Title: Q9VKZ7_DROME – Nicalin in Drosophila melanogaster

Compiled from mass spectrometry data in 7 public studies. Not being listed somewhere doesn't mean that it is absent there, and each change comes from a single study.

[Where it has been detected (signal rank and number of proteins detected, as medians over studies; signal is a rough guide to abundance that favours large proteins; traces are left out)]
  prepupa — no. 1700 of 6900 (1 study)
  flight muscle — no. 1000 of 2200 (1 study)
  larva — no. 1800 of 5100 (2 studies, 1300 to 2400)
  head — no. 1800 of 5100 (2 studies, 1600 to 2100)

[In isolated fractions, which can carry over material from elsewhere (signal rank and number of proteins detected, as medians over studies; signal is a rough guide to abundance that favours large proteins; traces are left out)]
  S2 cells, lipid droplets — no. 480 of 4100 (1 study)
  Kc167 cells, nucleus — no. 500 of 3600 (1 study)